== Rattus norvegicus Sacm1l (Phosphatidylinositol-3-phosphatase SAC1) ==

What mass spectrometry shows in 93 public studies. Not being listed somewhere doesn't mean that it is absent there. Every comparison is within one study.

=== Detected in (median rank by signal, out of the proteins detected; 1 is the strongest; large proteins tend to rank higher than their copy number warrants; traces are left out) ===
- trigeminal ganglion — rank 350 of 4800 (1 study)
- blood — rank 200 of 1400 (1 study)
- Sertoli cells — rank 460 of 4400 (1 study)
- lateral septum — rank 440 of 3800 (1 study)
- prostate — rank 470 of 3900 (1 study)
- R28 cells — rank 500 of 4200 (1 study)
- glomerulus — rank 640 of 6200 (1 study)
- kidney tubules — rank 710 of 5900 (1 study)
- biotube graft — rank 380 of 1600 (1 study)
- oligodendrocyte precursor cells — rank 560 of 3400 (1 study)
- C6 cells — rank 360 of 1300 (1 study)
- neurointermediate lobe of pituitary — rank 870 of 7400 (2 studies, 730 to 1000)
- cardiomyocyte-neuron co-culture — rank 510 of 2500 (1 study)
- NR8383 macrophages — rank 430 of 1300 (1 study)
- INS-1 832/13 cells — rank 680 of 3200 (1 study)
- NR8383 cells — rank 740 of 3700 (2 studies, 390 to 1100)
- right atrium — rank 940 of 5700 (1 study)
- spinal dorsal horn — rank 520 of 1700 (1 study)
- spermatocytes — rank 840 of 4300 (1 study)
- cardiac fibroblasts — rank 680 of 2800 (1 study)
- spermatids — rank 870 of 4200 (1 study)
- left atrium — rank 1000 of 5600 (1 study)
- medial prefrontal cortex — rank 920 of 4500 (1 study)
- RCS cells — rank 800 of 3400 (1 study)
- medial amygdala — rank 940 of 4500 (1 study)
- thymus — rank 880 of 3800 (1 study)
- spinal cord — rank 1100 of 5500 (4 studies, 910 to 1500)
- cerebellar white matter — rank 1000 of 4900 (1 study)
- INS-1E cells — rank 1200 of 6300 (2 studies, 750 to 1600)
- nucleus accumbens — rank 1100 of 5900 (2 studies, 1100 to 1200)
- bone marrow mesenchymal stromal cells — rank 1400 of 7300 (1 study)
- hippocampus — rank 1100 of 4600 (8 studies, middle half 960 to 1400)
- kidney — rank 1000 of 4000 (6 studies, 860 to 1400)
- left ventricle — rank 1200 of 5400 (1 study)
- heart — rank 1100 of 4400 (6 studies, 760 to 1700)
- liver — rank 910 of 3000 (14 studies, middle half 790 to 1100)
- frontal cortex — rank 1300 of 5800 (2 studies, 620 to 1900)
- right ventricle — rank 1200 of 5300 (1 study)
- PC12 cells — rank 1000 of 3600 (1 study)
- INS-1 cells — rank 1200 of 5000 (1 study)
- astrocytes — rank 1100 of 3700 (1 study)
- cerebellum molecular layer — rank 1300 of 5100 (1 study)
- lung — rank 1300 of 5100 (3 studies, 1000 to 1300)
- cardiomyocytes — rank 1200 of 4000 (3 studies, 1100 to 2200)
- cultured neuronal cells — rank 1500 of 6300 (1 study)
- primitive heart tube — rank 1600 of 7100 (1 study)
- neocortex — rank 1200 of 3300 (1 study)
- heart primordium — rank 1700 of 7200 (1 study)
- primary hepatocytes — rank 970 of 2200 (1 study)
- cochlea — rank 990 of 2000 (1 study)
- heart left ventricle — rank 1300 of 3300 (4 studies, 1200 to 1800)
- submandibular gland — rank 1600 of 4700 (1 study)
- brain — rank 1300 of 3300 (8 studies, middle half 1200 to 1500)
- cortical neurons — rank 1400 of 3300 (2 studies, 1300 to 1400)
- cerebral cortex — rank 1600 of 3900 (1 study)
- atrial cardiomyocytes — rank 1700 of 4400 (1 study)
- skeletal muscle — rank 1600 of 3400 (1 study)
- heart ventricle — rank 1200 of 2100 (1 study)
- colon — rank 1300 of 1800 (1 study)
- spleen — rank 1700 of 2600 (1 study)
- testis — rank 1900 of 3000 (4 studies, 1600 to 2000)

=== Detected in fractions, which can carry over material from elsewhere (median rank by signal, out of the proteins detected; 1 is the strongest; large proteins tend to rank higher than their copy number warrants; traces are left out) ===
- L6 myoblasts, membranes — rank 220 of 6200 (1 study)
- liver, microsomes — rank 380 of 5400 (1 study)
- frontal cortex, synaptosomes — rank 490 of 6700 (1 study)
- brain, synaptic vesicles — rank 350 of 3200 (1 study)
- INS-1E cells, membranes — rank 680 of 9300 (1 study)
- cultured neurons, membranes — rank 380 of 2300 (1 study)
- cardiomyocytes, membranes and myofilaments — rank 340 of 1500 (1 study)
- hippocampus, synaptoneurosomes — rank 560 of 3800 (1 study)

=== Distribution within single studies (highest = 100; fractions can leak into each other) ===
- kidney 100, lung 68, skeletal muscle 37, testis 29
- fractions of INS-1E cells: membranes 100, whole 37, nucleus 15, cytoplasm 1

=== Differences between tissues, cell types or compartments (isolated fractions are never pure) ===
- Rattus norvegicus brain; synaptic vesicle fraction vs synaptosome fraction: 1.6x higher (n=3)
- Rattus norvegicus; cardiac fibroblasts vs cardiomyocytes: 1.9x higher (n=3)
- Rattus norvegicus INS-1E cells; cytoplasm vs total lysate: 74x lower (n=3)
- Rattus norvegicus INS-1E cells; membrane fraction vs total lysate: 2.2x higher (n=3)
- Rattus norvegicus INS-1E cells; nucleus vs total lysate: 2.6x lower (n=3)
- Rattus norvegicus; lung vs kidney: 1.6x lower (n=4)
- Rattus norvegicus; skeletal muscle vs liver, both fresh frozen: 3.1x lower (n=4)
- Rattus norvegicus; leg muscle vs kidney: 2.5x lower (n=4)
- Rattus norvegicus; testis vs liver, both fresh frozen: 2.3x lower (n=4)
- Rattus norvegicus; testis vs kidney: 3.4x lower (n=4)
- Rattus norvegicus; testis vs liver: 2x lower (n=3)